# RNF213 – E3 ubiquitin-protein ligase RNF213, Homo sapiens (entries 1 to 299 of 899)

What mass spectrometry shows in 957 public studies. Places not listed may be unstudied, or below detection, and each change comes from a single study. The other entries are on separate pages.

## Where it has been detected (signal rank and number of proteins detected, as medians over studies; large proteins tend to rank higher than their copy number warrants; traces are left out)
- OCI-Ly1 cells [no. 15 of 7900 (1 study)]
- pleura [no. 30 of 5500 (1 study)]
- HCCLM3 cells [no. 46 of 5800 (1 study)]
- JJN-3 cells [no. 75 of 8400 (1 study)]
- activated CD4+ T cells [no. 54 of 3400 (1 study)]
- D283 Med cells [no. 90 of 9600 (1 study)]
- lymphoblastoid cells [no. 64 of 3600 (2 studies, 15 to 110)]
- A549-hACE2 cells [no. 98 of 6700 (1 study)]
- A549-hACE2 cells (Homo sapiens with Severe acute respiratory syndrome coronavirus 2) [no. 100 of 6700 (1 study)]
- NCI-H929 cells [no. 110 of 8500 (1 study)]
- SeAx cells [no. 74 of 3500 (1 study)]
- TEX cells [no. 110 of 6800 (1 study)]
- renal proximal tubular epithelial cells (Homo sapiens with BK polyomavirus) [no. 110 of 7500 (1 study)]
- NALM-6 cells [no. 130 of 8100 (1 study)]
- thyroid [no. 63 of 1900 (1 study)]
- renal proximal tubular epithelial cells [no. 130 of 7500 (1 study)]
- CD4+CCR6+ T cells [no. 100 of 5000 (1 study)]
- NCI-H1568 cells [no. 140 of 7200 (1 study)]
- intermediate monocytes [no. 120 of 4100 (1 study)]
- LM2 cells [no. 170 of 7400 (1 study)]
- pericytes [no. 160 of 6500 (1 study)]
- KBM-7 cells [no. 180 of 7500 (1 study)]
- kidney tubular epithelial cells [no. 220 of 9200 (1 study)]
- induced regulatory T cells [no. 140 of 3500 (1 study)]
- fibroblasts (Homo sapiens with Murine respirovirus) [no. 210 of 7300 (1 study)]
- mesangial cells [no. 220 of 6800 (1 study)]
- A549 cells (Homo sapiens with Influenza A virus) [no. 250 of 8600 (3 studies, 250 to 1000)]
- cultured breast cell line [no. 240 of 6900 (1 study)]
- MDA-MB-231-LM2 cells [no. 210 of 5600 (1 study)]
- THP-1 macrophages (Homo sapiens with Vaccinia virus) [no. 270 of 7200 (1 study)]
- CHME3 cells [no. 200 of 3800 (1 study)]
- A549 cells (Homo sapiens with Human adenovirus C serotype 5) [no. 250 of 5600 (1 study)]
- 1BR3-hTERT cells [no. 290 of 7400 (1 study)]
- urothelial tumoroids [no. 210 of 3800 (1 study)]
- MEL202 R625G-DEG cells [no. 310 of 7900 (1 study)]
- SW1990 cells [no. 300 of 7000 (1 study)]
- A549 cells (Homo sapiens with Influenza B virus) [no. 270 of 5300 (1 study)]
- macrophages [no. 220 of 3600 (2 studies, 100 to 350)]
- Ewing sarcoma xenograft tumors (Homo sapiens with Mus musculus) [no. 280 of 5600 (1 study)]
- pericytes (Homo sapiens with Human immunodeficiency virus 1 with Severe acute respiratory syndrome coronavirus 2) [no. 300 of 6500 (1 study)]
- memory T cells [no. 280 of 5500 (1 study)]
- pericytes (Homo sapiens with Severe acute respiratory syndrome coronavirus 2) [no. 310 of 6500 (1 study)]
- Panc 10.05 cells [no. 290 of 5500 (1 study)]
- MOLT-4 cells [no. 290 of 5600 (2 studies, 200 to 390)]
- CD4+ T cells [no. 260 of 4200 (5 studies, 200 to 2400)]
- NB4 cells [no. 250 of 3800 (1 study)]
- SD-1 cells [no. 300 of 5700 (1 study)]
- endothelial cells [no. 280 of 4300 (1 study)]
- thymus [no. 240 of 3100 (1 study)]
- urothelial cells (Homo sapiens with BK polyomavirus) [no. 380 of 7500 (1 study)]
- CD3+ T cells [no. 240 of 3100 (1 study)]
- regulatory T cells [no. 250 of 3100 (1 study)]
- conventional CD4+ T cells [no. 240 of 3000 (1 study)]
- HFFF-TERT fibroblasts (Homo sapiens with Human betaherpesvirus 5) [no. 380 of 7000 (2 studies, 320 to 440)]
- RC-K8 cells [no. 400 of 7800 (1 study)]
- urothelial cells [no. 400 of 7500 (1 study)]
- tumor pericytes [no. 360 of 5600 (1 study)]
- KG-1 cells [no. 380 of 6000 (1 study)]
- naive T cells [no. 360 of 5400 (1 study)]
- BT-20 cells [no. 440 of 8100 (1 study)]
- GSC456 glioblastoma stem cells [no. 410 of 7000 (1 study)]
- OKF6/TERT1 cells [no. 320 of 4100 (1 study)]
- lymph node [no. 230 of 2000 (1 study)]
- SK-BR-3 cells [no. 390 of 5600 (3 studies, 34 to 1100)]
- mammary xenograft tumor (Homo sapiens with Mus musculus) [no. 470 of 8100 (1 study)]
- CD8+ CAR-T cells [no. 420 of 6400 (1 study)]
- A-498 cells [no. 390 of 5300 (2 studies, 59 to 720)]
- KG-1a cells [no. 420 of 6000 (1 study)]
- UMRC-2 cells [no. 270 of 2400 (1 study)]
- T2 cells [no. 390 of 4700 (1 study)]
- HFFF2 cells (Homo sapiens with Human betaherpesvirus 5) [no. 470 of 6800 (1 study)]
- SW1710 cells [no. 280 of 2500 (1 study)]
- umbilical cord blood [no. 260 of 2200 (1 study)]
- tumor [no. 460 of 6200 (1 study)]
- synovial membrane [no. 480 of 7000 (1 study)]
- Kasumi-1 cells [no. 420 of 5000 (2 studies, 150 to 680)]
- SNU-423 cells [no. 480 of 6600 (1 study)]
- cancer-associated fibroblasts [no. 490 of 6700 (2 studies, 430 to 560)]
- TIG-3 cells [no. 520 of 6700 (1 study)]
- AML blasts [no. 490 of 5800 (2 studies, 470 to 520)]
- LS1034 cells [no. 600 of 7900 (1 study)]
- ovarian clear cell carcinoma cells [no. 530 of 6100 (1 study)]
- skin-derived mast cells [no. 430 of 4100 (1 study)]
- liver sinusoidal endothelial cells [no. 560 of 6800 (1 study)]
- K029A cells [no. 560 of 6600 (1 study)]
- Hep3B2.1-7 cells [no. 560 of 6600 (1 study)]
- LS180 cells [no. 740 of 11000 (1 study)]
- osteoblasts [no. 620 of 7100 (1 study)]
- urothelial tumor cells [no. 460 of 3700 (1 study)]
- placenta barrier model [no. 630 of 7000 (1 study)]
- monocytes (Homo sapiens with Zika virus) [no. 400 of 2800 (1 study)]
- HFFF2 cells [no. 630 of 6700 (1 study)]
- MCF7 and T47D cells [no. 660 of 7400 (1 study)]
- kidney cortex [no. 610 of 6200 (1 study)]
- CD4+ CAR-T cells [no. 560 of 5100 (1 study)]
- fibroblasts (Homo sapiens with Human betaherpesvirus 5) [no. 670 of 6900 (1 study)]
- lymphoma cell lines [no. 770 of 9100 (1 study)]
- umbilical vein endothelial cells [no. 640 of 5900 (3 studies, 360 to 3200)]
- Capan-2 cells [no. 590 of 4900 (1 study)]
- UPMM2 cells [no. 470 of 3000 (1 study)]
- HSB-2 cells [no. 500 of 3300 (1 study)]
- mesenchymal stem cells [no. 720 of 6900 (2 studies, 190 to 1300)]
- Caco-2 cells (Homo sapiens with Severe acute respiratory syndrome coronavirus 2) [no. 700 of 6300 (2 studies, 300 to 1100)]
- HFF-1 cells (Homo sapiens with Human betaherpesvirus 5) [no. 620 of 5100 (1 study)]
- head and neck squamous cell carcinoma tumor [no. 840 of 9200 (1 study)]
- ME-1 cells [no. 670 of 5800 (1 study)]
- THP-1 cells (Homo sapiens with Mycobacterium marinum) [no. 490 of 3100 (1 study)]
- giant cell tumor of bone cells [no. 740 of 7000 (1 study)]
- nasal mucosa [no. 560 of 4000 (1 study)]
- colorectal cancer organoids [no. 710 of 6300 (2 studies, 450 to 960)]
- SU.86.86 cells [no. 800 of 7900 (1 study)]
- pancreatic tumor epithelium [no. 540 of 3200 (1 study)]
- organotypic epidermis [no. 790 of 6700 (1 study)]
- lung tumor [no. 670 of 4700 (5 studies, 110 to 1800)]
- MDA-MB-468 cells [no. 730 of 5600 (5 studies, 170 to 2200)]
- low-grade serous ovarian cancer cells [no. 570 of 3400 (1 study)]
- ML-2 cells [no. 760 of 5800 (1 study)]
- T cells [no. 610 of 3700 (7 studies, 350 to 1400)]
- HPAF-II cells [no. 520 of 2700 (3 studies, 500 to 970)]
- CD34+ hematopoietic stem/progenitor cells [no. 860 of 7000 (1 study)]
- ileum [no. 620 of 3500 (1 study)]
- iPSC-derived microglia [no. 840 of 6500 (3 studies, 97 to 1400)]
- JHOC-5 cells [no. 870 of 6900 (2 studies, 400 to 1300)]
- JeKo-1 cells [no. 780 of 5500 (1 study)]
- HFFF-TERT fibroblasts (Homo sapiens with human cytomegalovirus) [no. 800 of 5800 (1 study)]
- A549 cells [no. 840 of 6200 (28 studies, middle half 380 to 1200)]
- ovarian tumor [no. 910 of 7300 (3 studies, 510 to 1900)]
- ovarian carcinoma [no. 710 of 4400 (1 study)]
- ALL-SIL cells [no. 610 of 3300 (1 study)]
- OE33 cells [no. 730 of 4600 (2 studies, 720 to 740)]
- type 2 skeletal muscle fibers [no. 480 of 1900 (1 study)]
- HFFF-TERT fibroblasts [no. 920 of 6900 (2 studies, 360 to 1500)]
- UPMD2 cells [no. 620 of 3200 (1 study)]
- PNT1A cells [no. 810 of 5300 (1 study)]
- lentoid bodies [no. 1100 of 8700 (1 study)]
- peripheral blood leukemia cells [no. 850 of 5600 (3 studies, 810 to 1100)]
- PL45 cells [no. 560 of 2500 (1 study)]
- pancreatic stroma [no. 510 of 2000 (1 study)]
- embryoid bodies [no. 980 of 7200 (1 study)]
- CHP-212 cells [no. 500 of 1900 (1 study)]
- foreskin fibroblasts [no. 830 of 5100 (2 studies, 300 to 1400)]
- RS4;11 cells [no. 880 of 5800 (1 study)]
- peripheral blood mononuclear cells [no. 890 of 5900 (5 studies, 42 to 2200)]
- cultured cancer cells [no. 1100 of 8300 (1 study)]
- BeWo b30 cells [no. 680 of 3400 (1 study)]
- MOLT-16 cells [no. 680 of 3400 (1 study)]
- HFFF-TERT fibroblasts (Homo sapiens with Vaccinia virus) [no. 980 of 6900 (2 studies, 390 to 1600)]
- kidney tubulointerstitium [no. 970 of 6800 (1 study)]
- B cells [no. 820 of 4900 (2 studies, 140 to 1500)]
- monocyte-derived dendritic cells [no. 550 of 2100 (1 study)]
- skeletal muscle myotubes [no. 700 of 3400 (2 studies, 570 to 820)]
- Burkitt lymphoma tumor [no. 840 of 4900 (1 study)]
- DKFZ-BT40 cells [no. 920 of 5600 (1 study)]
- metastatic pancreatic ductal adenocarcinoma tumor [no. 1000 of 7000 (1 study)]
- GAMG cells [no. 1000 of 7000 (2 studies, 820 to 1200)]
- peripheral blood AML blasts [no. 930 of 5500 (1 study)]
- bladder cancer cell lines [no. 870 of 4900 (1 study)]
- A549 cells (Homo sapiens with Severe acute respiratory syndrome coronavirus 2) [no. 800 of 4100 (4 studies, 67 to 2000)]
- low-grade serous ovarian carcinoma cell lines [no. 920 of 5500 (1 study)]
- valve interstitial cells [no. 1100 of 7600 (1 study)]
- RPTEC/TERT1 cells [no. 810 of 4000 (1 study)]
- HPNE cells [no. 920 of 4900 (1 study)]
- intestinal epithelial cell monolayers [no. 980 of 5500 (1 study)]
- liver spheroids [no. 1000 of 5900 (1 study)]
- A549-ACE2 cells (Homo sapiens with Severe acute respiratory syndrome coronavirus 2) [no. 1000 of 6000 (2 studies, 250 to 1800)]
- CaOV3 cells [no. 950 of 5000 (1 study)]
- Jurkat cells [no. 1100 of 6200 (17 studies, middle half 820 to 1500)]
- SKOV3-IP1 cells [no. 1100 of 6300 (1 study)]
- KM12L4a cells [no. 1000 of 5600 (1 study)]
- SUM159PT cells [no. 1100 of 6000 (4 studies, 130 to 3300)]
- pancreatic neuroendocrine neoplasm [no. 1200 of 7000 (1 study)]
- UPMM3 cells [no. 790 of 3200 (1 study)]
- CD8+ T cell clones [no. 740 of 2800 (1 study)]
- gastric tumor tissue [no. 540 of 1500 (1 study)]
- OCI-AML3 cells [no. 990 of 5100 (2 studies, 970 to 1000)]
- meibomian gland carcinoma cells [no. 860 of 3800 (1 study)]
- MIA PaCa-2 cells [no. 1100 of 6100 (9 studies, middle half 610 to 2200)]
- H4 cells [no. 1000 of 5100 (1 study)]
- MCF7-TR cells [no. 800 of 3100 (1 study)]
- hepatic stellate cells [no. 1100 of 6400 (1 study)]
- A549-ACE2 cells [no. 1100 of 6000 (2 studies, 240 to 2000)]
- COR-L24 cells [no. 1300 of 8500 (1 study)]
- breast tumor [no. 930 of 4100 (7 studies, 200 to 2900)]
- MM6 cells [no. 1100 of 5900 (1 study)]
- DKFZ-BT66 cells [no. 1100 of 5700 (1 study)]
- fibroblasts (Homo sapiens with human cytomegalovirus) [no. 1200 of 6600 (1 study)]
- iPSC-derived astrocytes (Homo sapiens with JC polyomavirus) [no. 1300 of 7600 (1 study)]
- SK-MEL-28 cells [no. 1200 of 7000 (2 studies, 660 to 1800)]
- CCRF-CEM cells [no. 890 of 3600 (1 study)]
- TT cells [no. 1300 of 8100 (1 study)]
- T-ALL cells [no. 1000 of 4800 (2 studies, 900 to 1200)]
- Ewing sarcoma cells [no. 1300 of 7300 (1 study)]
- oral squamous cell carcinoma [no. 1000 of 4600 (1 study)]
- BT12 cells [no. 740 of 2400 (1 study)]
- ABC-1 cells [no. 880 of 3300 (1 study)]
- PC-3 cells [no. 1200 of 6400 (9 studies, middle half 880 to 2300)]
- Caco-2 cells [no. 1300 of 6800 (3 studies, 1200 to 1600)]
- osteosarcoma cells [no. 1300 of 7100 (1 study)]
- Mono-Mac-6 cells [no. 1200 of 6000 (1 study)]
- ACHN cells [no. 920 of 3400 (1 study)]
- blood neutrophils [no. 970 of 3800 (9 studies, middle half 720 to 1800)]
- spleen [no. 890 of 3200 (1 study)]
- SaOS-2 cells [no. 1300 of 7000 (1 study)]
- dermal lymphatic endothelial cells [no. 1100 of 4600 (1 study)]
- skeletal muscle fibers [no. 840 of 2800 (2 studies, 750 to 930)]
- Tig120 fibroblasts [no. 930 of 3500 (1 study)]
- enteroids [no. 1300 of 6300 (1 study)]
- podocytes [no. 840 of 2700 (2 studies, 720 to 960)]
- NT2-D1 cells [no. 1100 of 4800 (1 study)]
- HT-1080 cells [no. 1500 of 8200 (3 studies, 1100 to 3000)]
- bone marrow-derived mesenchymal stromal cells [no. 420 of 650 (1 study)]
- inner limiting membrane [no. 430 of 670 (1 study)]
- MRC-5 cells [no. 980 of 3500 (1 study)]
- meninges [no. 820 of 2400 (1 study)]
- bone marrow mesenchymal stem cells [no. 1200 of 5500 (2 studies, 690 to 1800)]
- P12-ICHIKAWA cells [no. 960 of 3300 (1 study)]
- bronchoalveolar lavage fluid [no. 1100 of 4600 (1 study)]
- metastatic tumor [no. 760 of 2100 (1 study)]
- pancreatic tumor [no. 1200 of 5100 (4 studies, 460 to 1400)]
- KMS-34 cells [no. 1100 of 4700 (1 study)]
- THP-1 macrophages [no. 1200 of 4900 (7 studies, 280 to 3700)]
- Huh1 cells [no. 1300 of 5900 (2 studies, 93 to 2500)]
- Calu-3 cells (Homo sapiens with Severe acute respiratory syndrome coronavirus 2) [no. 1500 of 7400 (4 studies, 170 to 1900)]
- esophagus [no. 1100 of 3800 (4 studies, 610 to 1900)]
- SNU-C5 cells (Homo sapiens with Escherichia coli) [no. 1600 of 9100 (1 study)]
- SCC13 cells [no. 1100 of 4400 (1 study)]
- retinal pigment epithelium [no. 1500 of 7100 (1 study)]
- BJ fibroblasts [no. 870 of 2500 (1 study)]
- bone marrow stromal stem cells [no. 1100 of 3700 (1 study)]
- iPSC-derived macrophages [no. 1200 of 4500 (4 studies, 550 to 1500)]
- A673 cells [no. 1400 of 5900 (2 studies, 96 to 2600)]
- monocytes [no. 960 of 3000 (3 studies, 540 to 1100)]
- WI-38 cells [no. 890 of 2500 (1 study)]
- WM239A cells [no. 1500 of 7200 (1 study)]
- MCF-7 cells [no. 1400 of 6500 (18 studies, middle half 750 to 2600)]
- Panc-1 cells [no. 1300 of 5600 (8 studies, middle half 1100 to 1900)]
- hTERT RPE-1 cells [no. 1600 of 7800 (2 studies, 420 to 2700)]
- mature monocyte-derived dendritic cells (Homo sapiens with human herpesvirus 1) [no. 1100 of 3800 (1 study)]
- vertebra bone marrow [no. 1300 of 5400 (1 study)]
- patient-derived tumoroids [no. 1500 of 6600 (1 study)]
- bone marrow plasma cells [no. 1300 of 4900 (2 studies, 280 to 2300)]
- OVSAHO cells [no. 1300 of 5000 (1 study)]
- Calu-3 cells [no. 1600 of 7400 (2 studies, 1300 to 1900)]
- SNU-C5 cells [no. 1600 of 8000 (1 study)]
- RCC4 cells [no. 1500 of 6300 (1 study)]
- H441 cells [no. 1600 of 7600 (3 studies, 1600 to 1800)]
- proximal tubular epithelial cells [no. 1500 of 6400 (1 study)]
- lung [no. 1300 of 5300 (6 studies, 170 to 2700)]
- HaCaT cells [no. 1600 of 7100 (4 studies, 230 to 2000)]
- monocyte-derived macrophages [no. 1200 of 3900 (8 studies, middle half 910 to 1400)]
- cancer cell lines [no. 1600 of 6900 (2 studies, 530 to 2600)]
- 1321N1 cells [no. 2000 of 11000 (1 study)]
- soleus muscle [no. 1400 of 5800 (1 study)]
- exocrine pancreas parenchyma [no. 950 of 2500 (1 study)]
- N/TERT-1 keratinocytes [no. 1600 of 6900 (1 study)]
- ARPE-19 cells [no. 1600 of 6600 (2 studies, 430 to 2700)]
- HPB-ALL cells [no. 1100 of 3200 (1 study)]
- U2OS cells [no. 1600 of 6600 (13 studies, middle half 660 to 2600)]
- intervertebral disc (Homo sapiens with Mycobacterium tuberculosis) [no. 720 of 1400 (1 study)]
- HMy2.C1R cells [no. 1700 of 7700 (1 study)]
- OCI-AML5 cells [no. 1500 of 5900 (1 study)]
- EOL-1 cells [no. 1500 of 5900 (1 study)]
- HUVEC [no. 1600 of 6500 (5 studies, 900 to 2700)]
- CD34+ bone marrow cells [no. 1300 of 4100 (1 study)]
- lung microvascular endothelial cells [no. 1300 of 4600 (1 study)]
- endothelial colony forming cells [no. 1800 of 8300 (1 study)]
- monocyte-derived mature dendritic cells [no. 1200 of 3900 (1 study)]
- intrahepatic cholangiocarcinoma cell lines [no. 1000 of 2700 (1 study)]
- KYSE-270 cells [no. 1800 of 8300 (1 study)]
- liver [no. 1400 of 4800 (14 studies, middle half 880 to 1900)]
- SET-2 cells [no. 1500 of 5900 (1 study)]
- PEER cells [no. 1200 of 3400 (1 study)]
- monocyte-derived mature dendritic cells (Homo sapiens with Human alphaherpesvirus 1) [no. 1300 of 3900 (1 study)]
- C1R cells [no. 950 of 2200 (1 study)]
- synovial fibroblasts [no. 1600 of 6000 (1 study)]
- LNCaP AI cells [no. 1700 of 6700 (1 study)]
- AsPC-1 cells [no. 1300 of 4000 (3 studies, 590 to 1400)]
- H1944 cells [no. 1100 of 2700 (1 study)]
- CD8+ T cells [no. 1000 of 2600 (3 studies, 240 to 1100)]
- U-87 MG cells [no. 1500 of 5200 (4 studies, 230 to 3300)]
- IMR-32 cells [no. 1200 of 3200 (1 study)]
- KGN cells [no. 1300 of 4100 (3 studies, 1200 to 1800)]
- 92-1 cells [no. 1100 of 2900 (1 study)]
- blood platelets [no. 1300 of 3700 (2 studies, 690 to 1900)]
- QH cells [no. 1300 of 3500 (1 study)]
- gastric tumor tissue immune cells [no. 850 of 1600 (1 study)]
- Huh7 cells (Homo sapiens with MERS coronavirus) [no. 1800 of 6900 (1 study)]
- BT-549 cells [no. 1800 of 7000 (3 studies, 1000 to 3300)]
- nasal epithelium ALI culture (Homo sapiens with Severe acute respiratory syndrome coronavirus 2) [no. 1400 of 4300 (1 study)]
- kidney [no. 1400 of 4200 (4 studies, 680 to 2400)]
- melanoma [no. 1800 of 7300 (3 studies, 290 to 3100)]
- platelets [no. 1300 of 3500 (5 studies, 760 to 2500)]
- NB1 cells [no. 2000 of 8300 (2 studies, 690 to 3300)]
- bone marrow mesenchymal stromal cells [no. 1700 of 5800 (1 study)]
- kidney endothelial cells [no. 2000 of 8500 (1 study)]
- LP-1 cells [no. 2000 of 8100 (1 study)]
- CFPAC-1 cells [no. 1000 of 2300 (1 study)]
- pancreatic ductal adenocarcinoma xenograft (Homo sapiens with Mus musculus) [no. 1200 of 2800 (1 study)]
- UM-UC-3 cells [no. 1400 of 4100 (2 studies, 800 to 2000)]